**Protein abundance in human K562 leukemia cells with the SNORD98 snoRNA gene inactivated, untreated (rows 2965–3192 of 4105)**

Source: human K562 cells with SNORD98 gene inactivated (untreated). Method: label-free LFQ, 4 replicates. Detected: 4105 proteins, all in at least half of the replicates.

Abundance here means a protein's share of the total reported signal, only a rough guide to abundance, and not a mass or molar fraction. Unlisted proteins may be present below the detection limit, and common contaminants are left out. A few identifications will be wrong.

ACAA2, 3-ketoacyl-CoA thiolase, mitochondrial [P42765]	31 ppm
USP3, Ubiquitin carboxyl-terminal hydrolase 3 [Q9Y6I4]	31 ppm
URM1, Ubiquitin-related modifier 1 [Q9BTM9]	31 ppm
STX7, Syntaxin-7 [O15400]	31 ppm
VPS33B, Vacuolar protein sorting-associated protein 33B [Q9H267]	31 ppm
NT5C2, Cytosolic purine 5'-nucleotidase [P49902]	31 ppm
DCP1A, mRNA-decapping enzyme 1A [Q9NPI6]	31 ppm
HSDL1, Inactive hydroxysteroid dehydrogenase-like protein 1 [Q3SXM5]	31 ppm
GATB, Glutamyl-tRNA(Gln) amidotransferase subunit B, mitochondrial [O75879]	31 ppm
PLCG1, 1-phosphatidylinositol 4,5-bisphosphate phosphodiesterase gamma-1 [P19174]	31 ppm
FN3KRP, Ketosamine-3-kinase [Q9HA64]	31 ppm
TXLNG, Gamma-taxilin [Q9NUQ3]	31 ppm
CERT1, Ceramide transfer protein [Q9Y5P4]	31 ppm
SAP130, Histone deacetylase complex subunit SAP130 [Q9H0E3]	31 ppm
FASTKD5, FAST kinase domain-containing protein 5, mitochondrial [Q7L8L6]	31 ppm
ATAD1, Outer mitochondrial transmembrane helix translocase [Q8NBU5]	30 ppm
LCP2, Lymphocyte cytosolic protein 2 [Q13094]	30 ppm
TLK1, Serine/threonine-protein kinase tousled-like 1 [Q9UKI8]	30 ppm
ROCK2, Rho-associated protein kinase 2 [O75116]	30 ppm
DLGAP5, Disks large-associated protein 5 [Q15398]	30 ppm
KIF15, Kinesin-like protein KIF15 [Q9NS87]	30 ppm
UTP11, Probable U3 small nucleolar RNA-associated protein 11 [Q9Y3A2]	30 ppm
COMMD2, COMM domain-containing protein 2 [Q86X83]	30 ppm
DNAJC6, Auxilin [O75061]	30 ppm
DNAAF10, Dynein axonemal assembly factor 10 [Q96MX6]	30 ppm
CT47A1, Cancer/testis antigen 47A [Q5JQC4]	30 ppm
GMFG, Glia maturation factor gamma [O60234]	30 ppm
DDX49, Probable ATP-dependent RNA helicase DDX49 [Q9Y6V7]	30 ppm
POLR3B, DNA-directed RNA polymerase III subunit RPC2 [Q9NW08]	30 ppm
CTU1, Cytoplasmic tRNA 2-thiolation protein 1 [Q7Z7A3]	30 ppm
GFM2, Ribosome-releasing factor 2, mitochondrial [Q969S9]	30 ppm
ARPC3, Actin-related protein 2/3 complex subunit 3 [O15145]	30 ppm
QNG1, Queuosine 5'-phosphate N-glycosylase/hydrolase [Q5T6V5]	30 ppm
GAK, Cyclin-G-associated kinase [O14976]	30 ppm
TFB1M, Dimethyladenosine transferase 1, mitochondrial [Q8WVM0]	30 ppm
LSM5, U6 snRNA-associated Sm-like protein LSm5 [Q9Y4Y9]	30 ppm
RPF1, Ribosome production factor 1 [Q9H9Y2]	30 ppm
CHAF1A, Chromatin assembly factor 1 subunit A [Q13111]	30 ppm
USP8, Ubiquitin carboxyl-terminal hydrolase 8 [P40818]	30 ppm
RAD1, Cell cycle checkpoint protein RAD1 [O60671]	30 ppm
NEDD4, E3 ubiquitin-protein ligase NEDD4 [P46934]	30 ppm
ATP11C, Phospholipid-transporting ATPase IG [Q8NB49]	30 ppm
ARL6IP5, PRA1 family protein 3 [O75915]	30 ppm
ATG4B, Cysteine protease ATG4B [Q9Y4P1]	30 ppm
RABEPK, Rab9 effector protein with kelch motifs [Q7Z6M1]	30 ppm
CPT1A, Carnitine O-palmitoyltransferase 1, liver isoform [P50416]	30 ppm
CDC42EP1, Cdc42 effector protein 1 [Q00587]	30 ppm
PDCD2, Programmed cell death protein 2 [Q16342]	30 ppm
KNOP1, Lysine-rich nucleolar protein 1 [Q1ED39]	30 ppm
RAF1, RAF proto-oncogene serine/threonine-protein kinase [P04049]	30 ppm
UPF2, Regulator of nonsense transcripts 2 [Q9HAU5]	30 ppm
WDR48, WD repeat-containing protein 48 [Q8TAF3]	30 ppm
MYO1D, Unconventional myosin-Id [O94832]	29 ppm
PPP1R2B/PPP1R2, Protein phosphatase inhibitor 2 family member B [Q6NXS1]	29 ppm
KIFBP, KIF-binding protein [Q96EK5]	29 ppm
DPH2, 2-(3-amino-3-carboxypropyl)histidine synthase subunit 2 [Q9BQC3]	29 ppm
M0QYT0, RRM domain-containing protein	29 ppm
CMSS1, Protein CMSS1 [Q9BQ75]	29 ppm
ZWILCH, Protein zwilch homolog [Q9H900]	29 ppm
EPM2AIP1, EPM2A-interacting protein 1 [Q7L775]	29 ppm
HIRA, Protein HIRA [P54198]	29 ppm
TCAF1, TRPM8 channel-associated factor 1 [Q9Y4C2]	29 ppm
ASCC3, Activating signal cointegrator 1 complex subunit 3 [Q8N3C0]	29 ppm
PLBD2, Putative phospholipase B-like 2 [Q8NHP8]	29 ppm
ARPC5L, Actin-related protein 2/3 complex subunit 5-like protein [Q9BPX5]	29 ppm
NPC2, NPC intracellular cholesterol transporter 2 [P61916]	29 ppm
PFDN5, Prefoldin subunit 5 [Q99471]	29 ppm
ZNF451, E3 SUMO-protein ligase ZNF451 [Q9Y4E5]	29 ppm
MRM1, rRNA methyltransferase 1, mitochondrial [Q6IN84]	29 ppm
BAZ2A, Bromodomain adjacent to zinc finger domain protein 2A [Q9UIF9]	29 ppm
IRGQ, Immunity-related GTPase family Q protein [Q8WZA9]	29 ppm
NKAP, NF-kappa-B-activating protein [Q8N5F7]	29 ppm
PPM1A, Protein phosphatase 1A [P35813]	29 ppm
ERGIC1, Endoplasmic reticulum-Golgi intermediate compartment protein 1 [Q969X5]	29 ppm
KCMF1, E3 ubiquitin-protein ligase KCMF1 [Q9P0J7]	29 ppm
PIGK, GPI-anchor transamidase [Q92643]	29 ppm
GTF2H2C/GTF2H2, General transcription factor IIH subunit 2-like protein [Q6P1K8]	29 ppm
SNRNP27, U4/U6.U5 small nuclear ribonucleoprotein 27 kDa protein [Q8WVK2]	29 ppm
DDRGK1, DDRGK domain-containing protein 1 [Q96HY6]	29 ppm
MRPL49, Large ribosomal subunit protein mL49 [Q13405]	29 ppm
NFKB1, Nuclear factor NF-kappa-B p105 subunit [P19838]	29 ppm
NIPBL, Nipped-B-like protein [Q6KC79]	29 ppm
DCAKD, Dephospho-CoA kinase domain-containing protein [Q8WVC6]	29 ppm
ISG15, Ubiquitin-like protein ISG15 [P05161]	29 ppm
RREB1, Ras-responsive element-binding protein 1 [Q92766]	29 ppm
USP34, Ubiquitin carboxyl-terminal hydrolase 34 [Q70CQ2]	29 ppm
DR1, Protein Dr1 [Q01658]	29 ppm
NFATC2, Nuclear factor of activated T-cells, cytoplasmic 2 [Q13469]	29 ppm
GLUD2, Glutamate dehydrogenase 2, mitochondrial [P49448]	29 ppm
MAGT1, Dolichyl-diphosphooligosaccharide--protein glycosyltransferase subunit MAGT1 [Q9H0U3]	29 ppm
AKT2, RAC-beta serine/threonine-protein kinase [P31751]	29 ppm
NVL, Nuclear valosin-containing protein-like [O15381]	29 ppm
SENP3, Sentrin-specific protease 3 [Q9H4L4]	29 ppm
NUP42, Nucleoporin NUP42 [O15504]	29 ppm
TXLNA, Alpha-taxilin [P40222]	29 ppm
GSK3B, Glycogen synthase kinase-3 beta [P49841]	29 ppm
PLEKHF2, Pleckstrin homology domain-containing family F member 2 [Q9H8W4]	29 ppm
ATP2B4, Plasma membrane calcium-transporting ATPase 4 [P23634]	29 ppm
UPF3B, Regulator of nonsense transcripts 3B [Q9BZI7]	29 ppm
COX15, Heme A synthase COX15 [Q7KZN9]	29 ppm
DIP2B, Disco-interacting protein 2 homolog B [Q9P265]	29 ppm
CDAN1, Codanin-1 [Q8IWY9]	28 ppm
RAB5B, Ras-related protein Rab-5B [P61020]	28 ppm
CLPP, ATP-dependent Clp protease proteolytic subunit, mitochondrial [Q16740]	28 ppm
NES, Nestin [P48681]	28 ppm
EPS15L1, Epidermal growth factor receptor substrate 15-like 1 [Q9UBC2]	28 ppm
TMEM106B, Transmembrane protein 106B [Q9NUM4]	28 ppm
TPD52L1, Tumor protein D53 [Q16890]	28 ppm
COQ8A, Atypical kinase COQ8A, mitochondrial [Q8NI60]	28 ppm
LNPK, Endoplasmic reticulum junction formation protein lunapark [Q9C0E8]	28 ppm
SHTN1, Shootin-1 [A0MZ66]	28 ppm
CSNK1D, Casein kinase I isoform delta [P48730]	28 ppm
GLMN, Glomulin [Q92990]	28 ppm
NECTIN2, Nectin-2 [Q92692]	28 ppm
RNF214, RING finger protein 214 [Q8ND24]	28 ppm
POLE3, DNA polymerase epsilon subunit 3 [Q9NRF9]	28 ppm
RBM6, RNA-binding protein 6 [P78332]	28 ppm
CLP1, Polyribonucleotide 5'-hydroxyl-kinase Clp1 [Q92989]	28 ppm
PER3, Period circadian protein homolog 3 [P56645]	28 ppm
STK4, Serine/threonine-protein kinase 4 [Q13043]	28 ppm
GPHN, Gephyrin [Q9NQX3]	28 ppm
COG7, Conserved oligomeric Golgi complex subunit 7 [P83436]	28 ppm
SNUPN, Snurportin-1 [O95149]	28 ppm
IRF2BP1, Interferon regulatory factor 2-binding protein 1 [Q8IU81]	28 ppm
NOP10, H/ACA ribonucleoprotein complex subunit 3 [Q9NPE3]	28 ppm
PCCB, Propionyl-CoA carboxylase beta chain, mitochondrial [P05166]	28 ppm
CIAO2B, Cytosolic iron-sulfur assembly component 2B [Q9Y3D0]	28 ppm
FAR1, Fatty acyl-CoA reductase 1 [Q8WVX9]	28 ppm
MBD3, Methyl-CpG-binding domain protein 3 [O95983]	28 ppm
FTSJ1, tRNA (cytidine(32)/guanosine(34)-2'-O)-methyltransferase [Q9UET6]	28 ppm
TATDN1, Deoxyribonuclease TATDN1 [Q6P1N9]	28 ppm
GTPBP2, GTP-binding protein 2 [Q9BX10]	28 ppm
MLLT11, Protein AF1q [Q13015]	28 ppm
ARHGAP4, Rho GTPase-activating protein 4 [P98171]	28 ppm
ZC3H13, Zinc finger CCCH domain-containing protein 13 [Q5T200]	28 ppm
BRD3, Bromodomain-containing protein 3 [Q15059]	28 ppm
ANAPC4, Anaphase-promoting complex subunit 4 [Q9UJX5]	28 ppm
GGA2, ADP-ribosylation factor-binding protein GGA2 [Q9UJY4]	28 ppm
PARG, Poly(ADP-ribose) glycohydrolase [Q86W56]	28 ppm
TBCC, Tubulin-specific chaperone C [Q15814]	28 ppm
YIPF3, Protein YIPF3 [Q9GZM5]	28 ppm
MINPP1, Multiple inositol polyphosphate phosphatase 1 [Q9UNW1]	28 ppm
UBR7, Putative E3 ubiquitin-protein ligase UBR7 [Q8N806]	28 ppm
SEC23IP, SEC23-interacting protein [Q9Y6Y8]	28 ppm
RCC1L, RCC1-like G exchanging factor-like protein [Q96I51]	28 ppm
VPS45, Vacuolar protein sorting-associated protein 45 [Q9NRW7]	28 ppm
VPS11, Vacuolar protein sorting-associated protein 11 homolog [Q9H270]	28 ppm
NPC1, NPC intracellular cholesterol transporter 1 [O15118]	28 ppm
MAP7D1, MAP7 domain-containing protein 1 [Q3KQU3]	28 ppm
LPCAT3, Lysophospholipid acyltransferase 5 [Q6P1A2]	28 ppm
PTPN7, Tyrosine-protein phosphatase non-receptor type 7 [P35236]	27 ppm
KIF20A, Kinesin-like protein KIF20A [O95235]	27 ppm
NDUFB11, NADH dehydrogenase [ubiquinone] 1 beta subcomplex subunit 11, mitochondrial [Q9NX14]	27 ppm
NKTR, NK-tumor recognition protein [P30414]	27 ppm
LEMD3, Inner nuclear membrane protein Man1 [Q9Y2U8]	27 ppm
AURKA, Aurora kinase A [O14965]	27 ppm
NUMB, Protein numb homolog [P49757]	27 ppm
EXOC5, Exocyst complex component 5 [O00471]	27 ppm
ERLIN1, Erlin-1 [O75477]	27 ppm
PHAX, Phosphorylated adapter RNA export protein [Q9H814]	27 ppm
GRK2, Beta-adrenergic receptor kinase 1 [P25098]	27 ppm
EARS2, Nondiscriminating glutamyl-tRNA synthetase EARS2, mitochondrial [Q5JPH6]	27 ppm
MNAT1, CDK-activating kinase assembly factor MAT1 [P51948]	27 ppm
NUDCD3, NudC domain-containing protein 3 [Q8IVD9]	27 ppm
SCFD2, Sec1 family domain-containing protein 2 [Q8WU76]	27 ppm
PPHLN1, Periphilin-1 [Q8NEY8]	27 ppm
STAT2, Signal transducer and activator of transcription 2 [P52630]	27 ppm
DNAH10, Dynein axonemal heavy chain 10 [Q8IVF4]	27 ppm
OXNAD1, Oxidoreductase NAD-binding domain-containing protein 1 [Q96HP4]	27 ppm
MON2, Protein MON2 homolog [Q7Z3U7]	27 ppm
GMPPB, Mannose-1-phosphate guanylyltransferase catalytic subunit beta [Q9Y5P6]	27 ppm
ELL, RNA polymerase II elongation factor ELL [P55199]	27 ppm
GNE, Bifunctional UDP-N-acetylglucosamine 2-epimerase/N-acetylmannosamine kinase [Q9Y223]	27 ppm
BRCC3, Lys-63-specific deubiquitinase BRCC36 [P46736]	27 ppm
GOLT1B, Vesicle transport protein GOT1B [Q9Y3E0]	27 ppm
SPRYD4, SPRY domain-containing protein 4 [Q8WW59]	27 ppm
RBM26, RNA-binding protein 26 [Q5T8P6]	27 ppm
SLBP, Histone RNA hairpin-binding protein [Q14493]	27 ppm
MAPKAPK2, MAP kinase-activated protein kinase 2 [P49137]	27 ppm
VPS33A, Vacuolar protein sorting-associated protein 33A [Q96AX1]	27 ppm
MRPL35, Large ribosomal subunit protein bL35m [Q9NZE8]	27 ppm
SLC35F6, Solute carrier family 35 member F6 [Q8N357]	27 ppm
CPD, Carboxypeptidase D [O75976]	27 ppm
TSPO, Translocator protein [P30536]	27 ppm
PTGR2, Prostaglandin reductase 2 [Q8N8N7]	27 ppm
ENPP3, Ectonucleotide pyrophosphatase/phosphodiesterase family member 3 [O14638]	27 ppm
BSDC1, BSD domain-containing protein 1 [Q9NW68]	27 ppm
RAB4A, Ras-related protein Rab-4A [P20338]	27 ppm
TMED8, Protein TMED8 [Q6PL24]	27 ppm
MTR, Methionine synthase [Q99707]	27 ppm
RBM5, RNA-binding protein 5 [P52756]	27 ppm
RBMXL1, RNA binding motif protein, X-linked-like-1 [Q96E39]	27 ppm
FCHO1, F-BAR domain only protein 1 [O14526]	27 ppm
SLC35E1, Solute carrier family 35 member E1 [Q96K37]	27 ppm
BAP1, Ubiquitin carboxyl-terminal hydrolase BAP1 [Q92560]	27 ppm
MED23, Mediator of RNA polymerase II transcription subunit 23 [Q9ULK4]	27 ppm
UBFD1, Ubiquitin domain-containing protein UBFD1 [O14562]	27 ppm
CCDC9, Coiled-coil domain-containing protein 9 [Q9Y3X0]	27 ppm
PLPBP, Pyridoxal phosphate homeostasis protein [O94903]	27 ppm
SLC35B2, Adenosine 3'-phospho 5'-phosphosulfate transporter 1 [Q8TB61]	27 ppm
EPN1, Epsin-1 [Q9Y6I3]	27 ppm
AURKB, Aurora kinase B [Q96GD4]	27 ppm
GPS1, COP9 signalosome complex subunit 1 [Q13098]	27 ppm
AAMP, Angio-associated migratory cell protein [Q13685]	27 ppm
GNPAT, Dihydroxyacetone phosphate acyltransferase [O15228]	27 ppm
MFGE8, Lactadherin [Q08431]	27 ppm
STAM2, Signal transducing adapter molecule 2 [O75886]	27 ppm
CTCF, Transcriptional repressor CTCF [P49711]	27 ppm
MRPS15, Small ribosomal subunit protein uS15m [P82914]	27 ppm
TIMM29, Mitochondrial import inner membrane translocase subunit Tim29 [Q9BSF4]	26 ppm
BLOC1S3, Biogenesis of lysosome-related organelles complex 1 subunit 3 [Q6QNY0]	26 ppm
WDR76, WD repeat-containing protein 76 [Q9H967]	26 ppm
ETNK1, Ethanolamine kinase 1 [Q9HBU6]	26 ppm
INTS2, Integrator complex subunit 2 [Q9H0H0]	26 ppm
NELFB, Negative elongation factor B [Q8WX92]	26 ppm
SMYD3, Histone-lysine N-methyltransferase SMYD3 [Q9H7B4]	26 ppm
MRPL48, Large ribosomal subunit protein mL48 [Q96GC5]	26 ppm
ORC5, Origin recognition complex subunit 5 [O43913]	26 ppm
TRIP10, Cdc42-interacting protein 4 [Q15642]	26 ppm
CCNH, Cyclin-H [P51946]	26 ppm
SCAF11, Protein SCAF11 [Q99590]	26 ppm
SAAL1, Protein SAAL1 [Q96ER3]	26 ppm
ACTR10, Actin-related protein 10 [Q9NZ32]	26 ppm
EEA1, Early endosome antigen 1 [Q15075]	26 ppm
SCML2, Sex comb on midleg-like protein 2 [Q9UQR0]	26 ppm
ZMYM3, Zinc finger MYM-type protein 3 [Q14202]	26 ppm
HSPE1-MOB4, 10 kDa heat shock protein, mitochondrial [S4R3N1]	26 ppm
WNK1, Serine/threonine-protein kinase WNK1 [Q9H4A3]	26 ppm